Title: Syp – Synaptophysin, Rattus norvegicus

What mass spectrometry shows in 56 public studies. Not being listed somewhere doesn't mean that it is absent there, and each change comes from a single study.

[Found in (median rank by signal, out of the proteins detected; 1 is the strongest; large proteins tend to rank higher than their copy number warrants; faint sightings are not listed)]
cerebral cortex	no. 9 of 3900 (1 study)
spinal dorsal horn	no. 55 of 1700 (1 study)
medial prefrontal cortex	no. 97 of 4500 (1 study)
neocortex	no. 90 of 3300 (1 study)
cerebellum molecular layer	no. 110 of 5100 (1 study)
medial amygdala	no. 110 of 4500 (1 study)
cultured neuronal cells	no. 140 of 6300 (1 study)
hippocampus	no. 130 of 4000 (11 studies, middle half 82 to 340)
brain	no. 120 of 3200 (9 studies, middle half 100 to 320)
spinal cord	no. 170 of 5500 (4 studies, 82 to 270)
lateral septum	no. 160 of 3800 (1 study)
frontal cortex	no. 200 of 5800 (2 studies, 29 to 370)
cerebellar white matter	no. 220 of 4900 (1 study)
nucleus accumbens	no. 330 of 5900 (2 studies, 330 to 340)
retina	no. 130 of 690 (1 study)
cortical neurons	no. 500 of 3300 (2 studies, 490 to 500)
INS-1E cells	no. 730 of 6300 (2 studies, 540 to 910)
PC12 cells	no. 620 of 3600 (3 studies, 530 to 1800)
neurointermediate lobe of pituitary	no. 970 of 7400 (2 studies, 780 to 1200)
INS-1 cells	no. 1100 of 5000 (1 study)
INS-1 832/13 cells	no. 1000 of 3200 (1 study)
trigeminal ganglion	no. 1700 of 4800 (1 study)
visual cortex	no. 1300 of 1900 (1 study)

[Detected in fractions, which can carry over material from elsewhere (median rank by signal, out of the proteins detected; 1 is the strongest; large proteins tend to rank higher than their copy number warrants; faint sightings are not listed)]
brain, synaptic vesicles	no. 2 of 2300 (2 studies, 1 to 2)
striatum, membranes	no. 57 of 2400 (1 study)
hippocampus, synaptosomes	no. 96 of 2100 (1 study)
INS-1E cells, membranes	no. 240 of 9300 (1 study)
cortical neurons, cell surface	no. 74 of 830 (1 study)
frontal cortex, synaptosomes	no. 310 of 6700 (1 study)
cultured neurons, membranes	no. 220 of 2300 (1 study)
PC12 cells, culture medium	no. 200 of 1600 (2 studies, 190 to 200)
hippocampus, synaptoneurosomes	no. 520 of 3800 (1 study)
prefrontal cortex, synaptosomes	no. 420 of 1800 (1 study)
INS-1E cells, nucleus	no. 1000 of 9300 (1 study)
cultured neuronal cells, culture medium	no. 710 of 2900 (1 study)
INS-1E cells, cytoplasm	no. 2000 of 6800 (1 study)

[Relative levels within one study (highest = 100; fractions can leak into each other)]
brain 100
fractions of INS-1E cells: membranes 100, whole 42, nucleus 29, cytoplasm 8

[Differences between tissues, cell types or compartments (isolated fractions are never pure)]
synaptic vesicle fraction vs synaptosome fraction, in Rattus norvegicus brain: 21-fold higher (n=3)
brain vs liver, in Rattus norvegicus: quantified only in brain (n=3)
cytoplasm vs total lysate, in Rattus norvegicus INS-1E cells: 6.7-fold lower (n=3)
membrane fraction vs total lysate, in Rattus norvegicus INS-1E cells: 2-fold higher (n=3)
liver vs brain, in Rattus norvegicus: quantified only in brain (n=8, technical repeats)